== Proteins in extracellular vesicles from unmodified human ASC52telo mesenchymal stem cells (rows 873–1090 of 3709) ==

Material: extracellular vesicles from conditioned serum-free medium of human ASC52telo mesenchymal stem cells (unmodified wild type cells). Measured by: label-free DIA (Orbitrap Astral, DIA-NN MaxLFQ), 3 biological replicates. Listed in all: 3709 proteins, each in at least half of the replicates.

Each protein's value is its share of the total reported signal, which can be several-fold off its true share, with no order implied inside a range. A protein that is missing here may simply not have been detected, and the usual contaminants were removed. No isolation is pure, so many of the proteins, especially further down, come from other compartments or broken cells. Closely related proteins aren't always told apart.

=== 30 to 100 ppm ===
gene	protein name	annotated in
AARS1	Alanine--tRNA ligase, cytoplasmic	cytoplasm and nucleus
ACAA2	3-ketoacyl-CoA thiolase, mitochondrial	mitochondrion
ADAM12	Disintegrin and metalloproteinase domain-containing protein 12	cell membrane and secreted
ADSS2	Adenylosuccinate synthetase isozyme 2	cytoplasm and mitochondrion
AFM	Afamin	secreted
AIMP1	Aminoacyl tRNA synthase complex-interacting multifunctional protein 1	nucleus and cytoplasm
ALDH9A1	4-trimethylaminobutyraldehyde dehydrogenase	cytoplasm and cytosol
ANKFY1	Rabankyrin-5	cytoplasm and endosome membrane
ANXA4	Annexin A4	zymogen granule membrane
ANXA7	Annexin A7	
AP1B1	AP-1 complex subunit beta-1	Golgi and cytoplasmic vesicle
AP2A2	AP-2 complex subunit alpha-2	cell membrane and membrane
AP3B1	AP-3 complex subunit beta-1	cytoplasmic vesicle and clathrin-coated vesicle membrane
APPL2	DCC-interacting protein 13-beta	early endosome membrane and nucleus
ARF6	ADP-ribosylation factor 6	cytoplasm and cytosol
ARL8B/ARL8A	ADP-ribosylation factor-like protein 8B	late endosome membrane and lysosome
ATL3	Atlastin-3	endoplasmic reticulum
ATP5F1A	ATP synthase F(1) complex subunit alpha, mitochondrial	mitochondrion and cell membrane
ATP5F1B	ATP synthase F(1) complex subunit beta, mitochondrial	mitochondrion
ATP6V1A	V-type proton ATPase catalytic subunit A	cytoplasm and cytosol
ATRN	Attractin	cell membrane and secreted
B4GAT1	Beta-1,4-glucuronyltransferase 1	Golgi
BAG2	BAG family molecular chaperone regulator 2	
BUB3	Mitotic checkpoint protein BUB3	nucleus and chromosome
BZW1	eIF5-mimic protein 2	
CALM2/CALM3/CALM1	Calmodulin-2	cytoplasm and cytoskeleton
CAT	Catalase	peroxisome
CBR1	Carbonyl reductase [NADPH] 1	cytoplasm
CBX1	Chromobox protein homolog 1	nucleus
CC2D2B	Protein CC2D2B	
CDV3	Protein CDV3 homolog	cytoplasm
CEP290	Centrosomal protein of 290 kDa	cytoplasm and cytoskeleton
CHMP1B	Charged multivesicular body protein 1b	cytoplasm and cytosol
CIRBP	Cold-inducible RNA-binding protein	nucleus and nucleoplasm
CKAP4	Cytoskeleton-associated protein 4	endoplasmic reticulum and cell membrane
CLN5	Bis(monoacylglycero)phosphate synthase CLN5	lysosome and membrane
CLTB	Clathrin light chain B	cytoplasmic vesicle membrane and membrane
CNBP	CCHC-type zinc finger nucleic acid binding protein	nucleus and cytoplasm
CNPY2	Protein canopy homolog 2	endoplasmic reticulum
COL11A2	Collagen alpha-2(XI) chain	secreted and extracellular space
COL5A3	Collagen alpha-3(V) chain	secreted and extracellular space
COL9A1	Collagen alpha-1(IX) chain	secreted and extracellular space
COLEC12	Collectin-12	membrane
COPS4	COP9 signalosome complex subunit 4	cytoplasm and nucleus
COPS6	COP9 signalosome complex subunit 6	nucleus and cytoplasm
CORO1B	Coronin-1B	cytoplasm and cytoskeleton
CPSF6	Cleavage and polyadenylation specificity factor subunit 6	nucleus and nucleoplasm
CRLF1	Cytokine receptor-like factor 1	secreted
CSE1L	Exportin-2	cytoplasm and nucleus
CSF1	Macrophage colony-stimulating factor 1	cell membrane and secreted
CTNNA1/CTNNA2	Catenin alpha-1	cytoplasm and cytoskeleton
CTTN	Src substrate cortactin	cytoplasm and cytoskeleton
DLD	Dihydrolipoyl dehydrogenase, mitochondrial	mitochondrion and nucleus
DNAJC10	DnaJ homolog subfamily C member 10	endoplasmic reticulum
DNAJC7	DnaJ homolog subfamily C member 7	cytoplasm and nucleus
DNASE2	Deoxyribonuclease-2-alpha	lysosome
DPP4	Dipeptidyl peptidase 4	secreted and cell membrane
DSP	Desmoplakin	cell junction and desmosome
DSTN	Destrin	
DYNLL1/DYNLL2	Dynein light chain 1, cytoplasmic	cytoplasm and cytoskeleton
EEA1	Early endosome antigen 1	cytoplasm and early endosome membrane
EFTUD2	116 kDa U5 small nuclear ribonucleoprotein component	nucleus
EHD1	EH domain-containing protein 1	recycling endosome membrane and early endosome membrane
EIF2S1	Eukaryotic translation initiation factor 2 subunit 1	cytoplasm and stress granule
EIF2S2	Eukaryotic translation initiation factor 2 subunit 2	cytoplasm and cytosol
EIF3E	Eukaryotic translation initiation factor 3 subunit E	cytoplasm and nucleus
EIF3H	Eukaryotic translation initiation factor 3 subunit H	cytoplasm
EIF6	Eukaryotic translation initiation factor 6	cytoplasm and nucleus
EPB41L2	Band 4.1-like protein 2	cytoplasm and cytoskeleton
ERP29	Endoplasmic reticulum resident protein 29	endoplasmic reticulum and melanosome
EXTL2	Exostosin-like 2	endoplasmic reticulum and secreted
FABP5	Fatty acid-binding protein 5	cytoplasm and nucleus
FBLN2	Fibulin-2	secreted and extracellular space
FBLN7	Fibulin-7	secreted and extracellular space
FERMT2	Fermitin family homolog 2	cytoplasm and cell cortex
FGL2	Fibroleukin	secreted
FNDC1	Fibronectin type III domain-containing protein 1	secreted
G6PD	Glucose-6-phosphate 1-dehydrogenase	cytoplasm and cytosol
GALNT5	Polypeptide N-acetylgalactosaminyltransferase 5	Golgi
GBA1	Lysosomal acid glucosylceramidase	lysosome
GBE1	1,4-alpha-glucan-branching enzyme	
GFPT1	Glutamine--fructose-6-phosphate aminotransferase [isomerizing] 1	
GLUD1/GLUD2	Glutamate dehydrogenase 1, mitochondrial	mitochondrion and endoplasmic reticulum
GM2A	Ganglioside GM2 activator	lysosome
GNA11	Guanine nucleotide-binding protein subunit alpha-11	cell membrane and cytoplasm
GOT2	Aspartate aminotransferase, mitochondrial	mitochondrion and cell membrane
GPNMB	Transmembrane glycoprotein NMB	cell membrane and melanosome membrane
GRPEL1	GrpE protein homolog 1, mitochondrial	mitochondrion
H2AC11/H2AC18/H2AJ/…	Histone H2A type 1	nucleus and chromosome
HAS1	Hyaluronan synthase 1	membrane
HINT1	Adenosine 5'-monophosphoramidase HINT1	cytoplasm and nucleus
HMCN1	Hemicentin-1	secreted and extracellular space
HNRNPF	Heterogeneous nuclear ribonucleoprotein F	nucleus and nucleoplasm
HNRNPH1	Heterogeneous nuclear ribonucleoprotein H	nucleus and nucleoplasm
HNRNPL	Heterogeneous nuclear ribonucleoprotein L	nucleus and nucleoplasm
HNRNPR	Heterogeneous nuclear ribonucleoprotein R	nucleus and microsome
HTATSF1	17S U2 SnRNP complex component HTATSF1	nucleus and chromosome
IARS1	Isoleucine--tRNA ligase, cytoplasmic	cytoplasm and cytosol
IDH1	Isocitrate dehydrogenase [NADP] cytoplasmic	cytoplasm and cytosol
IFI30	Gamma-interferon-inducible lysosomal thiol reductase	secreted and lysosome
IL6	Interleukin-6	secreted
INTS6	Integrator complex subunit 6	nucleus and chromosome
IPO7	Importin-7	cytoplasm and nucleus
ITGA4	Integrin alpha-4	membrane
JPT1	Jupiter microtubule associated homolog 1	nucleus and cytoplasm
JUP	Junction plakoglobin	cell junction and adherens junction
KARS1	Lysine--tRNA ligase	cytoplasm and cytosol
KPNA4	Importin subunit alpha-3	cytoplasm and nucleus
LAMC2	Laminin subunit gamma-2	secreted and extracellular space
LARP1	La-related protein 1	cytoplasm and cytoplasmic granule
LIMA1	LIM domain and actin-binding protein 1	cytoplasm and cell junction
LMO7	LIM domain only protein 7	
MAN2B1	Lysosomal alpha-mannosidase	lysosome
MAPRE1	Microtubule-associated protein RP/EB family member 1	cytoplasm and cytoskeleton
MAT2A	S-adenosylmethionine synthase isoform type-2	
MCM6	DNA replication licensing factor MCM6	nucleus and chromosome
ME2	NAD-dependent malic enzyme, mitochondrial	mitochondrion
MGAT1	Alpha-1,3-mannosyl-glycoprotein 2-beta-N-acetylglucosaminyltransferase	Golgi and cytoplasm
MMP14	Matrix metalloproteinase-14	cell membrane and melanosome
MPRIP	Myosin phosphatase Rho-interacting protein	cytoplasm and cytoskeleton
MXRA8	Matrix remodeling-associated protein 8	cell membrane and cell junction
MYLK	Myosin light chain kinase, smooth muscle	cytoplasm and cell projection
MYO5C	Unconventional myosin-Vc	
NAGLU	Alpha-N-acetylglucosaminidase	lysosome
NANS	N-acetylneuraminate-9-phosphate synthase	
NARS1	Asparagine--tRNA ligase, cytoplasmic	cytoplasm
NASP	Nuclear autoantigenic sperm protein	cytoplasm and nucleus
NPEPPSL1/NPEPPS	Puromycin-sensitive aminopeptidase-like protein	
NPTN	Neuroplastin	cell membrane and postsynaptic density
NSDHL	Sterol-4-alpha-carboxylate 3-dehydrogenase, decarboxylating	endoplasmic reticulum and lipid droplet
OMD	Osteomodulin	secreted and extracellular space
P3H2	Prolyl 3-hydroxylase 2	endoplasmic reticulum and sarcoplasmic reticulum
PALLD	Palladin	cytoplasm and cytoskeleton
PAWR	PRKC apoptosis WT1 regulator protein	cytoplasm and nucleus
PCSK9	Proprotein convertase subtilisin/kexin type 9	cytoplasm and secreted
PDCD5	Programmed cell death protein 5	
PDGFRB	Platelet-derived growth factor receptor beta	cell membrane and cytoplasmic vesicle
PEA15	Astrocytic phosphoprotein PEA-15	cytoplasm
PFDN6	Prefoldin subunit 6	
PFKP	ATP-dependent 6-phosphofructokinase, platelet type	cytoplasm
PFN2	Profilin-2	cytoplasm and cytoskeleton
PHPT1	14 kDa phosphohistidine phosphatase	cytoplasm
PLAT	Tissue-type plasminogen activator	secreted and extracellular space
PPP1CB	Serine/threonine-protein phosphatase PP1-beta catalytic subunit	cytoplasm and nucleus
PRDX3	Thioredoxin-dependent peroxide reductase, mitochondrial	mitochondrion and cytoplasm
PRDX5	Peroxiredoxin-5, mitochondrial	mitochondrion and cytoplasm
PRRC2C	Protein PRRC2C	cytoplasm and stress granule
PSMC1	26S proteasome regulatory subunit 4	cytoplasm and nucleus
PSME1	Proteasome activator complex subunit 1	
PTGES3	Prostaglandin E synthase 3	cytoplasm
PTK7	Inactive tyrosine-protein kinase 7	membrane and cell junction
PTPRK	Receptor-type tyrosine-protein phosphatase kappa	cell junction and adherens junction
PURA	Transcriptional activator protein Pur-alpha	nucleus
PVR	Poliovirus receptor	cell membrane and secreted
RAB10	Ras-related protein Rab-10	cytoplasmic vesicle membrane and Golgi
RAB3B/RAB3D/RAB3C	Ras-related protein Rab-3B	cell membrane and Golgi
RAC1	Ras-related C3 botulinum toxin substrate 1	cell membrane and melanosome
RALB/RALA	Ras-related protein Ral-B	cell membrane and midbody
RANBP1	Ran-specific GTPase-activating protein	
RARS1	Arginine--tRNA ligase, cytoplasmic	cytoplasm and cytosol
RCN2	Reticulocalbin-2	endoplasmic reticulum
RELN	Reelin	secreted and extracellular space
REXO2	Oligoribonuclease, mitochondrial	mitochondrion and cytoplasm
RO60	RNA-binding protein RO60	cytoplasm
RPL10/RPL10L	Large ribosomal subunit protein uL16	cytoplasm
RPL18A	Large ribosomal subunit protein eL20	cytoplasm
RPL19	Large ribosomal subunit protein eL19	cytoplasm
RPL23	Large ribosomal subunit protein uL14	cytoplasm
RPL6	Large ribosomal subunit protein eL6	cytoplasm and cytosol
RPL7A	Large ribosomal subunit protein eL8	cytoplasm
RPS13	Small ribosomal subunit protein uS15	cytoplasm and nucleus
RPS15	Small ribosomal subunit protein uS19	cytoplasm
RPS21	Small ribosomal subunit protein eS21	cytoplasm and cytosol
RPS27/RPS27L	Small ribosomal subunit protein eS27	cytoplasm and nucleus
RPS6	Small ribosomal subunit protein eS6	cytoplasm and nucleus
RPS7	Small ribosomal subunit protein eS7	cytoplasm and cytoskeleton
RSU1	Ras suppressor protein 1	
SAFB	Scaffold attachment factor B1	nucleus
SARS1	Serine--tRNA ligase, cytoplasmic	cytoplasm and nucleus
SBDS	Ribosome maturation protein SBDS	cytoplasm and nucleus
SEMA3C	Semaphorin-3C	secreted
SF3B1	Splicing factor 3B subunit 1	nucleus
SGSH	N-sulphoglucosamine sulphohydrolase	lysosome
SIAE	Sialate O-acetylesterase	lysosome and cytoplasm
SIL1	Nucleotide exchange factor SIL1	endoplasmic reticulum
SKIC3	Superkiller complex protein 3	cytoplasm and nucleus
SKP1	S-phase kinase-associated protein 1	
SLC35F6	Solute carrier family 35 member F6	mitochondrion and lysosome
SLC39A14	Metal cation symporter ZIP14	cell membrane and apical cell membrane
SNRPA	U1 small nuclear ribonucleoprotein A	nucleus
SNX12	Sorting nexin-12	membrane
SRPK2	SRSF protein kinase 2	cytoplasm and nucleus
SRSF3	Serine/arginine-rich splicing factor 3	nucleus and cytoplasm
SRSF7	Serine/arginine-rich splicing factor 7	nucleus and cytoplasm
SSB	Lupus La protein	nucleus
SSBP1	Single-stranded DNA-binding protein, mitochondrial	mitochondrion
STC1	Stanniocalcin-1	secreted
STRAP	Serine-threonine kinase receptor-associated protein	cytoplasm and nucleus
TARDBP	TAR DNA-binding protein 43	nucleus and cytoplasm
TFPI2	Tissue factor pathway inhibitor 2	secreted
THUMPD1	THUMP domain-containing protein 1	
TIMP3	Metalloproteinase inhibitor 3	secreted and extracellular space
TNPO1	Transportin-1	cytoplasm and nucleus
TNPO2	Transportin-2	cytoplasm and nucleus
TRIM28	Transcription intermediary factor 1-beta	nucleus
TSG101	Tumor susceptibility gene 101 protein	cytoplasm and early endosome membrane
TSKS	Testis-specific serine kinase substrate	cytoplasm and cytoskeleton
TSN	Translin	cytoplasm and nucleus
TSPAN6	Tetraspanin-6	membrane
TTYH3	Protein tweety homolog 3	cell membrane
TXNL1	Thioredoxin-like protein 1	cytoplasm and nucleus
UAP1	UDP-N-acetylhexosamine pyrophosphorylase	cytoplasm and cytosol
UBA2	SUMO-activating enzyme subunit 2	cytoplasm and nucleus
UBE2V1	Ubiquitin-conjugating enzyme E2 variant 1	nucleus
USP9Y/USP9X	Ubiquitin carboxyl-terminal hydrolase 9Y	
VASP	Vasodilator-stimulated phosphoprotein	cytoplasm and cytoskeleton
XPO1	Exportin-1	cytoplasm and nucleus
ZNF207	BUB3-interacting and GLEBS motif-containing protein ZNF207	nucleus and chromosome